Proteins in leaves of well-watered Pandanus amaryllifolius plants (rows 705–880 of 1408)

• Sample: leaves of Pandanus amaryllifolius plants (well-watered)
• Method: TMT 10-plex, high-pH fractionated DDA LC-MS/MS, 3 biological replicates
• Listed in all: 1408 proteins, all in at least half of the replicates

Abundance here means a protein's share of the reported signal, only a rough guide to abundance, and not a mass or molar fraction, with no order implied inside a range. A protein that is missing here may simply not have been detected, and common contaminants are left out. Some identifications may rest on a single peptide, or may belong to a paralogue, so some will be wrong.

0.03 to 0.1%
Alcohol dehydrogenase 1 (ADH1) [Q75ZX4] from Oryza sativa; Glucose-1-phosphate adenylyltransferase small subunit 2, chloroplastic (AGPP) [P52417] from Vicia faba; NADP-dependent glyceraldehyde-3-phosphate dehydrogenase (ALDH11A3) [Q1WIQ6] from Arabidopsis thaliana; Aldehyde dehydrogenase family 3 member H1 (ALDH3H1) [Q70DU8] from Arabidopsis thaliana; Superoxide dismutase [Cu-Zn] (C0HK70) from Zingiber officinale; Chlorophyll a-b binding protein 22R, chloroplastic (CAB22R) [P04781] from Petunia sp.; ATP-dependent Clp protease ATP-binding subunit ClpA homolog, chloroplastic (CLPA) [P46523] from Brassica napus; ATP-dependent Clp protease proteolytic subunit (clpP) [Q06GX2] from Drimys granadensis; Cytochrome c oxidase subunit 2 (COX2) [P98012] from Beta vulgaris; Cysteine-rich receptor-like protein kinase 6 (CRK6) [Q0D5R3] from Oryza sativa; Cytochrome P450 84A1 (CYP84A1) [Q42600] from Arabidopsis thaliana; Cytochrome c-1 (CYTC-1) [O23138] from Arabidopsis thaliana; Protease Do-like 7 (DEGP7) [Q8RY22] from Arabidopsis thaliana; Fatty acid amide hydrolase (FAAH) [G7ISB0] from Medicago truncatula; Fructose-bisphosphate aldolase 8, cytosolic (FBA8) [Q9LF98] from Arabidopsis thaliana; Signal recognition particle subunit SRP54, chloroplastic (FFC) [P37107] from Arabidopsis thaliana; Fructokinase-2 (FRK2) [Q6XZ78] from Zea mays; Probable inactive ATP-dependent zinc metalloprotease FTSHI 2, chloroplastic (FTSHI2) [A8MPR5] from Arabidopsis thaliana; Glutamyl-tRNA(Gln) amidotransferase subunit B, chloroplastic/mitochondrial (GATB) [Q9FV81] from Arabidopsis thaliana; Glycine cleavage system H protein 2, mitochondrial (GDH2) [O82179] from Arabidopsis thaliana.
Glycolate oxidase 2 (GLO2) [Q9LRS0] from Arabidopsis thaliana; Glutamine synthetase root isozyme A (GS3A) [P07694] from Pisum sativum; Hsp70-Hsp90 organizing protein 2 (HOP2) [Q5XEP2] from Arabidopsis thaliana; Aromatic aminotransferase ISS1 (ISS1) [Q9C969] from Arabidopsis thaliana; Kinesin-like protein KIN-12E (KIN12E) [B9FUF9] from Oryza sativa; Kinesin-like protein KIN-14L (KIN14L) [B9FS74] from Oryza sativa; Ferredoxin--NADP reductase, leaf isozyme 2, chloroplastic (LFNR2) [Q6ZFJ3] from Oryza sativa; Multicopper oxidase LPR1 homolog 2 (LPR2) [Q5ZE07] from Oryza sativa; NADP-dependent malic enzyme, chloroplastic (ME6) [P43279] from Oryza sativa; NADH-ubiquinone oxidoreductase chain 4 (ND4) [P27572] from Triticum aestivum; Glyoxysomal fatty acid beta-oxidation multifunctional protein MFP-a (O49809) from Brassica napus; 2-hydroxyacyl-CoA lyase (Os01g0505400) [Q0JMH0] from Oryza sativa; Long chain base biosynthesis protein 1a (Os03g0252800) [Q10P01] from Oryza sativa; Beta-galactosidase 6 (Os03g0255100) [Q10NX8] from Oryza sativa; Phosphoglycerate kinase, chloroplastic (P12782) from Triticum aestivum; Pyruvate kinase, cytosolic isozyme (P22200) from Solanum tuberosum; Probable protein disulfide-isomerase A6 (P38661) from Medicago sativa; ATP-dependent 6-phosphofructokinase 4, chloroplastic (PFK4) [Q9FKG3] from Arabidopsis thaliana; D-3-phosphoglycerate dehydrogenase 2, chloroplastic (PGDH2) [O04130] from Arabidopsis thaliana; Probable inorganic phosphate transporter 1-8 (PHT1-8) [Q8H6G8] from Oryza sativa.
Probable aquaporin PIP2-4 (PIP2-4) [Q9FF53] from Arabidopsis thaliana; Chloroplast processing peptidase (PLSP1) [Q8H0W1] from Arabidopsis thaliana; Serine/threonine-protein phosphatase 2A 65 kDa regulatory subunit A gamma isoform (PP2AA3) [Q38951] from Arabidopsis thaliana; Protein PPLZ12 (PPLZ12) [P16148] from Lupinus polyphyllus; Tubulin alpha-1 chain (Q6VAG1) from Gossypium hirsutum; Ras-related protein RABA2a (RABA2A) [O04486] from Arabidopsis thaliana; Ribonucleoside-diphosphate reductase large subunit (RNR1) [Q9SJ20] from Arabidopsis thaliana; Large ribosomal subunit protein uL1c (RPL1) [P49208] from Pisum sativum; Large ribosomal subunit protein eL13 (RPL13) [P49627] from Nicotiana tabacum; Large ribosomal subunit protein uL24c (RPL24) [P92959] from Arabidopsis thaliana; Large ribosomal subunit protein P2A (RPP2A) [P46252] from Zea mays; Small ribosomal subunit protein eS28z/eS28y (RPS28A) [Q9SR73] from Arabidopsis thaliana; Adenosylhomocysteinase (SAHH) [P32112] from Triticum aestivum; Superoxide dismutase [Cu-Zn] (SODCC) [P09678] from Brassica oleracea; Oligouridylate-binding protein 1B (UBP1B) [Q9LQI9] from Arabidopsis thaliana; UTP--glucose-1-phosphate uridylyltransferase 1 (UGP1) [P57751] from Arabidopsis thaliana; V-type proton ATPase subunit C (VATC) [Q9SCB9] from Hordeum vulgare.

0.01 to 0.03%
ABC transporter G family member 39 (ABCG39) [Q8GU88] from Oryza sativa; Acyl-CoA-binding domain-containing protein 2 (ACBP2) [Q9STP8] from Arabidopsis thaliana; Acetyl-CoA acetyltransferase 1 (ACCT1) [Q9FIK7] from Arabidopsis thaliana; Glucose-1-phosphate adenylyltransferase large subunit 2, chloroplastic (APL2) [P55230] from Arabidopsis thaliana; Dihydrolipoyllysine-residue acetyltransferase component 3 of pyruvate dehydrogenase complex, mitochondrial (At1g54220) [Q5M729] from Arabidopsis thaliana; NADH dehydrogenase [ubiquinone] iron-sulfur protein 8-A, mitochondrial (At1g79010) [Q42599] from Arabidopsis thaliana; Serine/threonine-protein kinase BSK1-2 (BSK1-2) [Q336V9] from Oryza sativa; Serine/threonine-protein phosphatase BSL2 (BSL2) [Q9SJF0] from Arabidopsis thaliana; Beta-D-xylosidase 4 (BXL4) [Q9FLG1] from Arabidopsis thaliana; Carotenoid 9,10(9',10')-cleavage dioxygenase (CCD) [Q84KG5] from Crocus sativus; Carotenoid 9,10(9',10')-cleavage dioxygenase 1 (CCD1) [C3VEQ4] from Oncidium hybrid; T-complex protein 1 subunit epsilon (CCT5) [O04450] from Arabidopsis thaliana; Citrate synthase, mitochondrial (CIT) [P49298] from Citrus maxima; Chaperone protein ClpB3, mitochondrial (CLPB3) [Q0E3C8] from Oryza sativa; ATP-dependent Clp protease proteolytic subunit 6, chloroplastic (CLPP6) [Q9SAA2] from Arabidopsis thaliana; Cytochrome c oxidase subunit 2, mitochondrial (COX2) [Q02226] from Glycine max; RNA-binding protein CP29B, chloroplastic (CP29B) [Q9ZUU4] from Arabidopsis thaliana; Cysteine-rich receptor-like protein kinase 6 (CRK6) [Q9C5S9] from Arabidopsis thaliana; Calreticulin (CRO1) [Q9SLY8] from Oryza sativa; Peptidyl-prolyl cis-trans isomerase CYP37, chloroplastic (CYP37) [P82869] from Arabidopsis thaliana; Allene oxide synthase 2 (CYP74A2) [Q7XYS3] from Oryza sativa.
Cyprosin (CYPRO1) [P40782] from Cynara cardunculus; Cysteine proteinase inhibitor 6 (CYS6) [Q8H0X6] from Arabidopsis thaliana; 3-dehydroquinate synthase, chloroplastic (DHQS) [U3KRF2] from Actinidia chinensis; DnaJ protein homolog 1 (DNAJ1) [Q03363] from Allium porrum; Divinyl chlorophyllide a 8-vinyl-reductase, chloroplastic (DVR) [Q10LH0] from Oryza sativa; Protein EARLY HEADING DATE 2 (Ehd2) [B8BGV5] from Oryza sativa; Threonine--tRNA ligase, chloroplastic/mitochondrial 2 (EMB2761) [F4IFC5] from Arabidopsis thaliana; Enolase 1 (ENO1) [P26301] from Zea mays; 2-methylene-furan-3-one reductase (EO) [K4BW79] from Solanum lycopersicum; Peptidyl-prolyl cis-trans isomerase FKBP16-3, chloroplastic (FKBP16-3) [O22870] from Arabidopsis thaliana; ATP-dependent zinc metalloprotease FTSH 6, chloroplastic (FTSH6) [Q67WJ2] from Oryza sativa; Phytochrome-associated serine/threonine-protein phosphatase (FYPP) [Q8LSN3] from Pisum sativum; Galactokinase (GAL1) [Q9SEE5] from Arabidopsis thaliana; Gamma carbonic anhydrase 1, mitochondrial (GAMMACA1) [Q9FWR5] from Arabidopsis thaliana; Glyceraldehyde-3-phosphate dehydrogenase A, chloroplastic (GapA) [Q8VXQ9] from Scenedesmus vacuolatus; Glycine cleavage system H protein, mitochondrial (GDCSH) [A2Z9B8] from Oryza sativa; Probable glutamyl endopeptidase, chloroplastic (GEP) [Q8VZF3] from Arabidopsis thaliana; Glutamine synthetase cytosolic isozyme 1-5 (GLN1-5) [Q8GXW5] from Arabidopsis thaliana; Glutathione reductase, chloroplastic (GOR) [P80461] from Nicotiana tabacum; Probable aldo-keto reductase 3 (H0813E03.4) [A2XRZ6] from Oryza sativa; 7-hydroxymethyl chlorophyll a reductase, chloroplastic (HCAR) [Q7XTG7] from Oryza sativa.
Porphobilinogen deaminase, chloroplastic (HEMC) [Q43316] from Arabidopsis thaliana; Hypersensitive-induced response protein-like protein 1 (HIRL1) [Q6L4S3] from Oryza sativa; Heme oxygenase 4, chloroplastic (HO4) [Q9LQC0] from Arabidopsis thaliana; Heat shock cognate 70 kDa protein 1 (HSC-I) [P24629] from Solanum lycopersicum; Peroxisomal isocitrate dehydrogenase [NADP] (ICDH) [Q9SLK0] from Arabidopsis thaliana; 3-isopropylmalate dehydratase large subunit, chloroplastic (IIL1) [Q94AR8] from Arabidopsis thaliana; 4-hydroxy-3-methylbut-2-enyl diphosphate reductase, chloroplastic (ISPH) [Q6AVG6] from Oryza sativa; 3-ketoacyl-CoA synthase 4 (KCS4) [Q9LN49] from Arabidopsis thaliana; Homeobox protein knotted-1-like 3 (KNAT3) [P48000] from Arabidopsis thaliana; Dihydrolipoyl dehydrogenase, mitochondrial (LPD) [P31023] from Pisum sativum; Monodehydroascorbate reductase 5, chlorplastic (MDAR5) [Q84PW3] from Oryza sativa; Malate dehydrogenase, mitochondrial (MMDHI) [P83373] from Fragaria ananassa; Mitochondrial-processing peptidase subunit alpha (MPP) [P29677] from Solanum tuberosum; Mitochondrial phosphate carrier protein 2, mitochondrial (MPT2) [Q9M2Z8] from Arabidopsis thaliana; MA3 DOMAIN-CONTAINING TRANSLATION REGULATORY FACTOR 1 (MRF1) [Q94BR1] from Arabidopsis thaliana; N-terminal acetyltransferase A complex catalytic subunit NAA10 (NAA10) [Q9FKI4] from Arabidopsis thaliana; Protein NOI4 (NOI4) [O22633] from Arabidopsis thaliana; Nuclear pore complex protein NUP107 (NUP107) [Q8L748] from Arabidopsis thaliana; Nuclear pore complex protein NUP93A (NUP93A) [O22224] from Arabidopsis thaliana; Alpha-glucosidase (O04931) from Beta vulgaris; Cysteine synthase, chloroplastic/chromoplastic (OASB) [P47999] from Arabidopsis thaliana.
ADP,ATP carrier protein, mitochondrial (Os02g0718900) [P31691] from Oryza sativa; Probable aldo-keto reductase 1 (Os04g0337500) [Q0JE32] from Oryza sativa; Pyruvate dehydrogenase E1 component subunit beta-1, mitochondrial (Os08g0536000) [Q6Z1G7] from Oryza sativa; Obg-like ATPase 1 (OsI_28170) [B8BBN7] from Oryza sativa; Lon protease homolog, mitochondrial (OSTLU_41620) [A4S6Y4] from Ostreococcus lucimarinus; Proline--tRNA ligase, chloroplastic/mitochondrial (OVA6) [Q9FYR6] from Arabidopsis thaliana; 2,3-bisphosphoglycerate-independent phosphoglycerate mutase (P30792) from Zea mays; Stromal 70 kDa heat shock-related protein, chloroplastic (P31082) from Cucurbita maxima; Fructokinase (P37829) from Solanum tuberosum; Eukaryotic initiation factor 4A-3 (P41380) from Nicotiana plumbaginifolia; Betaine aldehyde dehydrogenase, chloroplastic (P42757) from Atriplex hortensis; Pectin acetylesterase 3 (PAE3) [O80731] from Arabidopsis thaliana; Bifunctional purple acid phosphatase 26 (PAP26) [Q949Y3] from Arabidopsis thaliana; Patellin-3 (PATL3) [Q56Z59] from Arabidopsis thaliana; Pyruvate decarboxylase 2 (PDC2) [P51846] from Nicotiana tabacum; Protein disulfide isomerase-like 2-3 (PDIL2-3) [Q67UF5] from Oryza sativa; Probable pyridoxal 5'-phosphate synthase subunit PDX1 (PDX1) [Q39963] from Hevea brasiliensis; Probable pyridoxal 5'-phosphate synthase subunit PDX1.1 (PDX11) [Q69LA6] from Oryza sativa; Peroxidase 64 (PER64) [Q43872] from Arabidopsis thaliana; Plastidial pyruvate kinase 2 (PKP2) [Q9FLW9] from Arabidopsis thaliana; Plastidal glycolate/glycerate translocator 1, chloroplastic (PLGG1) [Q9FVQ4] from Arabidopsis thaliana.
Protein phosphatase 2C 57 (PPH1) [P49599] from Arabidopsis thaliana; Photosystem I iron-sulfur center (psaC) [A6MMR2] from Dioscorea elephantipes; Photosystem I reaction center subunit N, chloroplastic (PSAN) [P31093] from Hordeum vulgare; Photosystem II CP47 reaction center protein (psbB) [A4QK44] from Arabis hirsuta; Glyceraldehyde-3-phosphate dehydrogenase, cytosolic (Q39769) from Ginkgo biloba; Ras-related protein Rab7 (Q41640) from Vigna aconitifolia; Succinate--CoA ligase [ADP-forming] subunit beta, mitochondrial (Q84LB6) from Solanum lycopersicum; Glutathione transferase GST 23 (Q9FQA3) from Zea mays; Ras-related protein RABC1 (RABC1) [O23657] from Arabidopsis thaliana; Ras-related protein RABD2a (RABD2A) [P28188] from Arabidopsis thaliana; Small ribosomal subunit protein RACK1z (RACK1A) [O24456] from Arabidopsis thaliana; Ribulose bisphosphate carboxylase large chain (rbcL) [P28413] from Eriodictyon californicum; Ribulose bisphosphate carboxylase large chain (rbcL) [Q8WKC9] from Pinus virginiana; Large ribosomal subunit protein uL2cz/uL2cy (rpl2-A) [Q09FY3] from Platanus occidentalis; Large ribosomal subunit protein uL6c (RPL6) [O23049] from Arabidopsis thaliana; 26S proteasome non-ATPase regulatory subunit 14 homolog (RPN11) [Q9LT08] from Arabidopsis thaliana; Dolichyl-diphosphooligosaccharide--protein glycosyltransferase subunit 2 (RPN2) [Q5N7W3] from Oryza sativa; Small ribosomal subunit protein uS4c (rps4) [Q32RY4] from Staurastrum punctulatum; Serine/arginine-rich splicing factor RS31A (RS31A) [Q9ZPX8] from Arabidopsis thaliana; S-adenosylmethionine synthase 3 (SAM3) [P50303] from Actinidia chinensis; Selenium-binding protein 1 (SBP1) [O23264] from Arabidopsis thaliana.
Serine carboxypeptidase-like 26 (SCPL26) [Q9ZQQ0] from Arabidopsis thaliana; Serine carboxypeptidase-like 48 (SCPL48) [Q56WF8] from Arabidopsis thaliana; SKP1-like protein 20 (SKP20) [Q651E8] from Oryza sativa; Sucrose-phosphatase 2 (SPP2) [Q6YXW6] from Oryza sativa; Probable sucrose-phosphate synthase 1 (SPS1) [O04932] from Craterostigma plantagineum; Sucrose synthase 2 (SUS2) [P30298] from Oryza sativa; Asparagine--tRNA ligase, cytoplasmic 1 (SYNC1) [Q9SW96] from Arabidopsis thaliana; Synaptotagmin-4 (SYT4) [A0JJX5] from Arabidopsis thaliana; Peptidyl-prolyl cis-trans isomerase, chloroplastic (TLP40) [O49939] from Spinacia oleracea; Translocase of chloroplast 34 (TOC34) [Q41009] from Pisum sativum; Ultraviolet-B receptor UVR8 (UVR8) [Q9FN03] from Arabidopsis thaliana; Villin-2 (VLN2) [Q10L71] from Oryza sativa; Granule-bound starch synthase 1, chloroplastic/amyloplastic (WAXY) [O82627] from Antirrhinum majus; Putative ATP synthase protein YMF19 (YMF19) [P41248] from Helianthus annuus.